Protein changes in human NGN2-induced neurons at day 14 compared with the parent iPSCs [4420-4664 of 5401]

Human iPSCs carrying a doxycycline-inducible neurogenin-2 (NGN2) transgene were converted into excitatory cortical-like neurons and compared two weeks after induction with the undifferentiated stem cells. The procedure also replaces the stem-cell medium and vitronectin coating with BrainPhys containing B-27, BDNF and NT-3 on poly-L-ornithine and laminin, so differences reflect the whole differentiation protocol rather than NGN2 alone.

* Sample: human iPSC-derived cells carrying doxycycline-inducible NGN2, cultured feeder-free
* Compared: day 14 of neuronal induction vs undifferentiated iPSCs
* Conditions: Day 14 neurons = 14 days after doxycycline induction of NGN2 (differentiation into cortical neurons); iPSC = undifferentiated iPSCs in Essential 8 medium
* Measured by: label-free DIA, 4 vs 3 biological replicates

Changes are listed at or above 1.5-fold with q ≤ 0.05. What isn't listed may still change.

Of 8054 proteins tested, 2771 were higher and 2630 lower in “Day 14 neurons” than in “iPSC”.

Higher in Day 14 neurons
* Iron-sulfur clusters transporter ABCB7, mitochondrial (ABCB7) [1.8-fold, 4/4 agree]
* F-box/WD repeat-containing protein 8 (FBXW8) [1.8-fold, 3/3 agree]
* PiggyBac transposable element-derived protein 1 (PGBD1) [1.8-fold, 2/2 agree]
* Charged multivesicular body protein 2a (CHMP2A) [1.8-fold, 4/4 agree]
* Trafficking protein particle complex subunit 1 (TRAPPC1) [1.8-fold, 4/4 agree]
* Oxidoreductase NAD-binding domain-containing protein 1 (OXNAD1) [1.8-fold, 4/4 agree]
* Dehydrogenase/reductase SDR family member 1 (DHRS1) [1.8-fold, 4/4 agree]
* Phosphoribosyltransferase domain-containing protein 1 (PRTFDC1) [1.8-fold, 4/4 agree]
* Connector enhancer of kinase suppressor of ras 2 (CNKSR2) [1.8-fold, 4/4 agree]
* Lysine-specific demethylase PHF2 (PHF2) [1.8-fold, 4/4 agree]
* High affinity cationic amino acid transporter 1 (SLC7A1) [1.8-fold, 4/4 agree]
* Golgi pH regulator A (GPR89A/GPR89B) [1.8-fold, 4/4 agree]
* Rab GTPase-activating protein 1-like (RABGAP1L) [1.8-fold, 4/4 agree]
* Transmembrane protein 245 (TMEM245) [1.8-fold, 4/4 agree]
* Mitochondrial carrier homolog 1 (MTCH1) [1.8-fold, 4/4 agree]
* U7 snRNA-associated Sm-like protein LSm11 (LSM11) [1.8-fold, 4/4 agree]
* Mitochondrial adenyl nucleotide antiporter SLC25A24 (SLC25A24) [1.8-fold, 4/4 agree]
* Membrane-associated progesterone receptor component 1 (PGRMC1) [1.8-fold, 4/4 agree]
* Protein FAM8A1 (FAM8A1) [1.8-fold, 4/4 agree]
* Glycerophosphocholine phosphodiesterase GPCPD1 (GPCPD1) [1.8-fold, 4/4 agree]
* Translation initiation factor eIF2B subunit epsilon (EIF2B5) [1.8-fold, 4/4 agree]
* GPI ethanolamine phosphate transferase 3, catalytic subunit (PIGO) [1.8-fold, 4/4 agree]
* Transmembrane protein 126A (TMEM126A) [1.8-fold, 4/4 agree]
* 1-acyl-sn-glycerol-3-phosphate acyltransferase beta (AGPAT2) [1.8-fold, 4/4 agree]
* Ribosomal protein S6 kinase delta-1 (RPS6KC1) [1.8-fold, 4/4 agree]
* E3 ubiquitin-protein ligase Praja-2 (PJA2) [1.8-fold, 4/4 agree]
* Dedicator of cytokinesis protein 6 (DOCK6) [1.8-fold, 4/4 agree]
* Nicotinate-nucleotide pyrophosphorylase [carboxylating] (QPRT) [1.8-fold, 4/4 agree]
* Mitoguardin 2 (MIGA2) [1.8-fold, 4/4 agree]
* Zinc finger protein 512B (ZNF512B) [1.8-fold, 4/4 agree]
* Intraflagellar transport protein 27 homolog (IFT27) [1.8-fold, 4/4 agree]
* Mitochondrial nucleoid-associated protein 1 (MTNAP1) [1.8-fold, 4/4 agree]
* Enoyl-CoA delta isomerase 1, mitochondrial (ECI1) [1.8-fold, 4/4 agree]
* Septin-11 (SEPTIN11) [1.8-fold, 4/4 agree]
* E3 ubiquitin-protein ligase HUWE1 (HUWE1) [1.8-fold, 4/4 agree]
* NADH dehydrogenase [ubiquinone] 1 alpha subcomplex assembly factor 4 (NDUFAF4) [1.8-fold, 4/4 agree]
* Zinc finger protein 689 (ZNF689) [1.8-fold, 4/4 agree]
* Mitochondrial import inner membrane translocase subunit Tim22 (TIMM22) [1.8-fold, 4/4 agree]
* Annexin A5 (ANXA5) [1.8-fold, 4/4 agree]
* Trafficking protein particle complex subunit 11 (TRAPPC11) [1.8-fold, 4/4 agree]
* Very-long-chain 3-oxoacyl-CoA reductase (HSD17B12) [1.8-fold, 4/4 agree]
* Nuclear receptor coactivator 2 (NCOA2) [1.8-fold, 4/4 agree]
* FERM, ARHGEF and pleckstrin domain-containing protein 2 (FARP2) [1.8-fold, 4/4 agree]
* Dihydrolipoyllysine-residue acetyltransferase component of pyruvate dehydrogenase complex, mitochondrial (DLAT) [1.8-fold, 4/4 agree]
* D-beta-hydroxybutyrate dehydrogenase, mitochondrial (BDH1) [1.8-fold, 4/4 agree]
* RNA-binding protein RO60 (RO60) [1.8-fold, 4/4 agree]
* Adapter SH3BGRL (SH3BGRL) [1.8-fold, 4/4 agree]
* DnaJ homolog subfamily C member 16 (DNAJC16) [1.8-fold, 4/4 agree]
* Vacuolar protein sorting-associated protein 35 (VPS35) [1.8-fold, 4/4 agree]
* Mitogen-activated protein kinase kinase kinase 3 (MAP3K3) [1.8-fold, 4/4 agree]
* Rho guanine nucleotide exchange factor 11 (ARHGEF11) [1.8-fold, 4/4 agree]
* Soluble lamin-associated protein of 75 kDa (FAM169A) [1.8-fold, 4/4 agree]
* Cortactin-binding protein 2 (CTTNBP2) [1.8-fold, 4/4 agree]
* Xaa-Pro aminopeptidase 1 (XPNPEP1) [1.8-fold, 4/4 agree]
* Serine/threonine-protein phosphatase 2A 56 kDa regulatory subunit delta isoform (PPP2R5D) [1.8-fold, 4/4 agree]
* Ethanolamine-phosphate cytidylyltransferase (PCYT2) [1.8-fold, 4/4 agree]
* Fumarate hydratase, mitochondrial (FH) [1.8-fold, 4/4 agree]
* Pseudouridine-5'-phosphatase (PUDP) [1.8-fold, 4/4 agree]
* S-adenosylhomocysteine hydrolase-like protein 1 (AHCYL1) [1.8-fold, 4/4 agree]
* Protein SCAI (SCAI) [1.8-fold, 4/4 agree]
* Fructose-2,6-bisphosphatase TIGAR (TIGAR) [1.8-fold, 4/4 agree]
* Ubiquitin-like modifier-activating enzyme ATG7 (ATG7) [1.8-fold, 4/4 agree]
* TSC22 domain family protein 2 (TSC22D2) [1.8-fold, 4/4 agree]
* Zinc finger protein with KRAB and SCAN domains 8 (ZKSCAN8) [1.8-fold, 4/4 agree]
* RNA-binding protein MEX3D (MEX3D) [1.8-fold, 4/4 agree]
* Actin, cytoplasmic 2 (ACTG1) [1.8-fold, 4/4 agree]
* Leucine-rich repeat-containing protein 14 (LRRC14) [1.8-fold, 4/4 agree]
* Serine/threonine-protein phosphatase PP1-beta catalytic subunit (PPP1CB) [1.8-fold, 4/4 agree]
* BRISC and BRCA1-A complex member 2 (BABAM2) [1.8-fold, 4/4 agree]
* Septin-7 (SEPTIN7) [1.8-fold, 4/4 agree]
* Cytochrome c oxidase subunit 6C (COX6C) [1.8-fold, 4/4 agree]
* Terminal uridylyltransferase 7 (TUT7) [1.8-fold, 4/4 agree]
* Ribosome maturation protein SBDS (SBDS) [1.8-fold, 4/4 agree]
* Thioredoxin domain-containing protein 16 (TXNDC16) [1.8-fold, 4/4 agree]
* Mucosa-associated lymphoid tissue lymphoma translocation protein 1 (MALT1) [1.8-fold, 4/4 agree]
* Histone H1.4 (H1-4) [1.8-fold, 4/4 agree]
* 3-ketoacyl-CoA thiolase, mitochondrial (ACAA2) [1.8-fold, 4/4 agree]
* Girdin (CCDC88A) [1.8-fold, 4/4 agree]
* Suppressor of IKBKE 1 (SIKE1) [1.8-fold, 3/3 agree]
* Secretory carrier-associated membrane protein 4 (SCAMP4) [1.8-fold, 4/4 agree]
* Protein Njmu-R1 (C17orf75) [1.8-fold, 4/4 agree]
* Cholinesterase (BCHE) [1.8-fold, 4/4 agree]
* DDB1- and CUL4-associated factor 7 (DCAF7) [1.8-fold, 4/4 agree]
* Transmembrane protein 256 (TMEM256) [1.8-fold, 4/4 agree]
* ATP synthase peripheral stalk subunit d, mitochondrial (ATP5PD) [1.8-fold, 4/4 agree]
* Serine/threonine-protein phosphatase 2A 56 kDa regulatory subunit epsilon isoform (PPP2R5E) [1.8-fold, 4/4 agree]
* Calcineurin B homologous protein 1 (CHP1) [1.8-fold, 4/4 agree]
* Serine-protein kinase ATM (ATM) [1.8-fold, 4/4 agree]
* Peroxisomal membrane protein 4 (PXMP4) [1.8-fold, 4/4 agree]
* Protein phosphatase Slingshot homolog 2 (SSH2) [1.8-fold, 4/4 agree]
* Single-stranded DNA-binding protein 2 (SSBP2) [1.8-fold, 4/4 agree]
* Cytoskeleton-associated protein 4 (CKAP4) [1.8-fold, 4/4 agree]
* ATP-dependent Clp protease proteolytic subunit, mitochondrial (CLPP) [1.8-fold, 4/4 agree]
* RAF proto-oncogene serine/threonine-protein kinase (RAF1) [1.8-fold, 4/4 agree]
* Abnormal spindle-like microcephaly-associated protein (ASPM) [1.8-fold, 4/4 agree]
* STE20-like serine/threonine-protein kinase (SLK) [1.8-fold, 4/4 agree]
* Cyclin-dependent kinase 16 (CDK16) [1.8-fold, 4/4 agree]
* Eukaryotic translation initiation factor 4E-binding protein 2 (EIF4EBP2) [1.8-fold, 4/4 agree]
* Protein PAXX (PAXX) [1.8-fold, 4/4 agree]
* Lipoamide acyltransferase component of branched-chain alpha-keto acid dehydrogenase complex, mitochondrial (DBT) [1.8-fold, 4/4 agree]
* EEF1A lysine methyltransferase 1 (EEF1AKMT1) [1.8-fold, 4/4 agree]
* Progestin and adipoQ receptor family member 3 (PAQR3) [1.8-fold, 3/3 agree]
* COMM domain-containing protein 10 (COMMD10) [1.8-fold, 4/4 agree]
* Vimentin (VIM) [1.8-fold, 4/4 agree]
* V-type proton ATPase subunit F (ATP6V1F) [1.8-fold, 4/4 agree]
* Cathepsin Z (CTSZ) [1.8-fold, 4/4 agree]
* Outer dense fiber protein 2 (ODF2) [1.8-fold, 4/4 agree]
* Pre-mRNA-processing factor 39 (PRPF39) [1.8-fold, 4/4 agree]
* Lysophosphatidylcholine acyltransferase 2 (LPCAT2) [1.8-fold, 4/4 agree]
* Secretory carrier-associated membrane protein 3 (SCAMP3) [1.7-fold, 4/4 agree]
* Zinc finger protein 627 (ZNF627) [1.7-fold, 2/2 agree]
* Selenocysteine-specific elongation factor (EEFSEC) [1.7-fold, 4/4 agree]
* Ubiquitin-conjugating enzyme E2 D1 (UBE2D1) [1.7-fold, 4/4 agree]
* Mitofusin-2 (MFN2) [1.7-fold, 4/4 agree]
* Pre-B-cell leukemia transcription factor 1 (PBX1) [1.7-fold, 4/4 agree]
* Electrogenic aspartate/glutamate antiporter SLC25A13, mitochondrial (SLC25A13) [1.7-fold, 4/4 agree]
* Dual specificity tyrosine-phosphorylation-regulated kinase 1A (DYRK1A) [1.7-fold, 4/4 agree]
* NEDD4-like E3 ubiquitin-protein ligase WWP1 (WWP1) [1.7-fold, 4/4 agree]
* von Hippel-Lindau disease tumor suppressor (VHL) [1.7-fold, 4/4 agree]
* ATP synthase F(1) complex subunit delta, mitochondrial (ATP5F1D) [1.7-fold, 4/4 agree]
* Ras-related protein Rab-35 (RAB35) [1.7-fold, 4/4 agree]
* Sideroflexin-4 (SFXN4) [1.7-fold, 4/4 agree]

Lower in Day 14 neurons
* Diphthine methyl ester synthase (DPH5) [1.8-fold, 4/4 agree]
* Melanoma-associated antigen D2 (MAGED2) [1.8-fold, 4/4 agree]
* Small nuclear ribonucleoprotein Sm D1 (SNRPD1) [1.8-fold, 4/4 agree]
* Probable U3 small nucleolar RNA-associated protein 11 (UTP11) [1.8-fold, 4/4 agree]
* Sialidase-1 (NEU1) [1.8-fold, 4/4 agree]
* Protein transport protein Sec23B (SEC23B) [1.8-fold, 4/4 agree]
* Ubiquitin-associated domain-containing protein 2 (UBAC2) [1.8-fold, 4/4 agree]
* Multifunctional methyltransferase subunit TRM112-like protein (TRMT112) [1.8-fold, 4/4 agree]
* Zinc finger protein-like 1 (ZFPL1) [1.8-fold, 4/4 agree]
* DNA-directed RNA polymerase III subunit RPC4 (POLR3D) [1.8-fold, 3/3 agree]
* Fructose-bisphosphate aldolase A (ALDOA) [1.8-fold, 4/4 agree]
* Probable RNA/DNA demethylase ALKBH6 (ALKBH6) [1.8-fold, 4/4 agree]
* Ubiquitin-conjugating enzyme E2 D3 (UBE2D3/UBE2D2) [1.8-fold, 4/4 agree]
* Glutaminyl-peptide cyclotransferase-like protein (QPCTL) [1.8-fold, 4/4 agree]
* Bifunctional purine biosynthesis protein ATIC (ATIC) [1.8-fold, 4/4 agree]
* Serine/arginine-rich splicing factor 11 (SRSF11) [1.8-fold, 4/4 agree]
* Ran-binding protein 3 (RANBP3) [1.8-fold, 4/4 agree]
* GTP-binding nuclear protein Ran (RAN) [1.8-fold, 4/4 agree]
* Unconventional myosin-IXb (MYO9B) [1.8-fold, 4/4 agree]
* RNA 3'-terminal phosphate cyclase-like protein (RCL1) [1.8-fold, 4/4 agree]
* U6 snRNA-associated Sm-like protein LSm5 (LSM5) [1.8-fold, 4/4 agree]
* Amyloid beta precursor like protein 2 (APLP2) [1.8-fold, 4/4 agree]
* Dimethyladenosine transferase 1, mitochondrial (TFB1M) [1.8-fold, 4/4 agree]
* Tudor domain-containing protein 3 (TDRD3) [1.8-fold, 4/4 agree]
* Carbohydrate sulfotransferase 10 (CHST10) [1.8-fold, 4/4 agree]
* X-ray repair cross-complementing protein 5 (XRCC5) [1.8-fold, 4/4 agree]
* Cleavage and polyadenylation specificity factor subunit 5 (NUDT21) [1.8-fold, 4/4 agree]
* Latexin (LXN) [1.8-fold, 4/4 agree]
* Protein CREG1 (CREG1) [1.8-fold, 3/3 agree]
* PHD finger-like domain-containing protein 5A (PHF5A) [1.8-fold, 4/4 agree]
* Selenocysteine insertion sequence-binding protein 2 (SECISBP2) [1.8-fold, 3/3 agree]
* NudC domain-containing protein 1 (NUDCD1) [1.8-fold, 4/4 agree]
* [Pyruvate dehydrogenase [acetyl-transferring]]-phosphatase 2, mitochondrial (PDP2) [1.8-fold, 4/4 agree]
* E3 SUMO-protein ligase PIAS4 (PIAS4) [1.7-fold, 4/4 agree]
* Segment polarity protein dishevelled homolog DVL-2 (DVL2) [1.7-fold, 4/4 agree]
* Structural maintenance of chromosomes protein 1A (SMC1A) [1.7-fold, 4/4 agree]
* Chromodomain-helicase-DNA-binding protein 1-like (CHD1L) [1.7-fold, 4/4 agree]
* Legumain (LGMN) [1.7-fold, 4/4 agree]
* POZ-, AT hook-, and zinc finger-containing protein 1 (PATZ1) [1.7-fold, 4/4 agree]
* Glutamine--tRNA ligase (QARS1) [1.7-fold, 4/4 agree]
* Glucosamine-6-phosphate deaminase 1 (GNPDA1) [1.7-fold, 4/4 agree]
* Delta-1-pyrroline-5-carboxylate synthase (ALDH18A1) [1.7-fold, 4/4 agree]
* Zinc finger protein 638 (ZNF638) [1.7-fold, 4/4 agree]
* Bromodomain adjacent to zinc finger domain protein 2A (BAZ2A) [1.7-fold, 4/4 agree]
* Lysine-specific demethylase 3B (KDM3B) [1.7-fold, 4/4 agree]
* Proteasome assembly chaperone 3 (PSMG3) [1.7-fold, 4/4 agree]
* Coiled-coil domain-containing protein 71 (CCDC71) [1.7-fold, 3/3 agree]
* Acetyl-CoA carboxylase 1 (ACACA) [1.7-fold, 4/4 agree]
* 40S small subunit processome assembly factor 1 (FSAF1) [1.7-fold, 3/3 agree]
* WD repeat and coiled-coil-containing protein (WDCP) [1.7-fold, 4/4 agree]
* Elongator complex protein 2 (ELP2) [1.7-fold, 4/4 agree]
* Eukaryotic translation initiation factor 3 subunit F (EIF3F) [1.7-fold, 4/4 agree]
* Structural maintenance of chromosomes protein 3 (SMC3) [1.7-fold, 4/4 agree]
* Mitogen-activated protein kinase kinase kinase kinase 3 (MAP4K3) [1.7-fold, 4/4 agree]
* Nuclear mitotic apparatus protein 1 (NUMA1) [1.7-fold, 4/4 agree]
* Methyl-CpG-binding domain protein 3 (MBD3) [1.7-fold, 4/4 agree]
* Lysine-specific demethylase 3A (KDM3A) [1.7-fold, 4/4 agree]
* AT-rich interactive domain-containing protein 4B (ARID4B) [1.7-fold, 4/4 agree]
* Proline and serine-rich protein 1 (PROSER1) [1.7-fold, 4/4 agree]
* U2 small nuclear ribonucleoprotein B'' (SNRPB2) [1.7-fold, 4/4 agree]
* TraB domain-containing protein (TRABD) [1.7-fold, 4/4 agree]
* Heterogeneous nuclear ribonucleoproteins C1/C2 (HNRNPC) [1.7-fold, 4/4 agree]
* Probable ATP-dependent RNA helicase DDX20 (DDX20) [1.7-fold, 4/4 agree]
* Small ribosomal subunit protein eS26 (RPS26) [1.7-fold, 4/4 agree]
* Neuroligin-4, Y-linked (NLGN4Y) [1.7-fold, 4/4 agree]
* Eukaryotic translation initiation factor 5A-1 (EIF5A) [1.7-fold, 4/4 agree]
* Signal transducer and activator of transcription 5B (STAT5B) [1.7-fold, 4/4 agree]
* RNA-binding protein 42 (RBM42) [1.7-fold, 4/4 agree]
* Protein HGH1 homolog (HGH1) [1.7-fold, 4/4 agree]
* Structure-specific endonuclease subunit SLX4 (SLX4) [1.7-fold, 3/3 agree]
* Protein dpy-30 homolog (DPY30) [1.7-fold, 4/4 agree]
* Splicing factor C9orf78 (C9orf78) [1.7-fold, 4/4 agree]
* Protein bicaudal D homolog 2 (BICD2) [1.7-fold, 4/4 agree]
* Protein Spindly (SPDL1) [1.7-fold, 4/4 agree]
* Hsp90 co-chaperone Cdc37 (CDC37) [1.7-fold, 4/4 agree]
* RNA-binding protein FXR1 (FXR1) [1.7-fold, 4/4 agree]
* DNA-directed RNA polymerase II subunit RPB3 (POLR2C) [1.7-fold, 4/4 agree]
* Ribonuclease P protein subunit p40 (RPP40) [1.7-fold, 4/4 agree]
* HAUS augmin-like complex subunit 4 (HAUS4) [1.7-fold, 4/4 agree]
* Ankyrin repeat and KH domain-containing protein 1 (ANKHD1) [1.7-fold, 4/4 agree]
* Serine/threonine-protein kinase 35 (STK35) [1.7-fold, 4/4 agree]
* Ubiquitin carboxyl-terminal hydrolase 16 (USP16) [1.7-fold, 4/4 agree]
* Integrator complex subunit 3 (INTS3) [1.7-fold, 4/4 agree]
* Serine/Arginine-related protein 53 (RSRC1) [1.7-fold, 4/4 agree]
* CDK5 regulatory subunit-associated protein 2 (CDK5RAP2) [1.7-fold, 4/4 agree]
* Histone acetyltransferase KAT7 (KAT7) [1.7-fold, 4/4 agree]
* Ribonucleoside-diphosphate reductase subunit M2 B (RRM2B) [1.7-fold, 4/4 agree]
* KRR1 small subunit processome component homolog (KRR1) [1.7-fold, 4/4 agree]
* Small ribosomal subunit protein eS1 (RPS3A) [1.7-fold, 4/4 agree]
* Serine/threonine-protein kinase N2 (PKN2) [1.7-fold, 4/4 agree]
* Translin (TSN) [1.7-fold, 4/4 agree]
* Cyclin-dependent kinase 8 (CDK8) [1.7-fold, 3/3 agree]
* HIRA-interacting protein 3 (HIRIP3) [1.7-fold, 3/3 agree]
* Large ribosomal subunit protein uL30 (RPL7) [1.7-fold, 4/4 agree]
* Pleckstrin homology domain-containing family F member 2 (PLEKHF2) [1.7-fold, 3/3 agree]
* Ras GTPase-activating protein-binding protein 2 (G3BP2) [1.7-fold, 4/4 agree]
* M-phase phosphoprotein 8 (MPHOSPH8) [1.7-fold, 4/4 agree]
* PALM2-AKAP2 fusion protein (PALM2AKAP2) [1.7-fold, 4/4 agree]
* Poly(ADP-ribose) glycohydrolase (PARG) [1.7-fold, 4/4 agree]
* BRO1 domain-containing protein BROX (BROX) [1.7-fold, 4/4 agree]
* WD repeat domain phosphoinositide-interacting protein 3 (WDR45B) [1.7-fold, 4/4 agree]
* Programmed cell death 6-interacting protein (PDCD6IP) [1.7-fold, 4/4 agree]
* Protein canopy homolog 2 (CNPY2) [1.7-fold, 4/4 agree]
* 28S rRNA (cytosine-C(5))-methyltransferase (NSUN5) [1.7-fold, 4/4 agree]
* Adrenocortical dysplasia protein homolog (ACD) [1.7-fold, 4/4 agree]
* Zinc finger CCCH domain-containing protein 18 (ZC3H18) [1.7-fold, 4/4 agree]
* Large ribosomal subunit protein eL8 (RPL7A) [1.7-fold, 4/4 agree]
* DNA repair nuclease/redox regulator APEX1 (APEX1) [1.7-fold, 4/4 agree]
* Far upstream element-binding protein 2 (KHSRP) [1.7-fold, 4/4 agree]
* Thioredoxin domain-containing protein 17 (TXNDC17) [1.7-fold, 4/4 agree]
* SAC3 domain-containing protein 1 (SAC3D1) [1.7-fold, 4/4 agree]
* Sphingolipid delta(4)-desaturase DES1 (DEGS1) [1.7-fold, 4/4 agree]
* DNA-directed RNA polymerase II subunit GRINL1A (POLR2M) [1.7-fold, 3/3 agree]
* Nucleoporin NUP35 (NUP35) [1.7-fold, 4/4 agree]
* RNA guanine-N7 methyltransferase activating subunit (RAMAC) [1.7-fold, 4/4 agree]
* Stromal cell-derived factor 2-like protein 1 (SDF2L1) [1.7-fold, 4/4 agree]
* Torsin-1A-interacting protein 2 (TOR1AIP2) [1.7-fold, 4/4 agree]
* Hypoxanthine-guanine phosphoribosyltransferase (HPRT1) [1.7-fold, 4/4 agree]
* E3 ubiquitin-protein ligase TRIM33 (TRIM33) [1.7-fold, 4/4 agree]
* Extended synaptotagmin-1 (ESYT1) [1.7-fold, 4/4 agree]
* Armadillo repeat-containing X-linked protein 4 (ARMCX4) [1.7-fold, 4/4 agree]
* Protein disulfide-isomerase A6 (PDIA6) [1.7-fold, 4/4 agree]
* Cytochrome P450 20A1 (CYP20A1) [1.7-fold, 4/4 agree]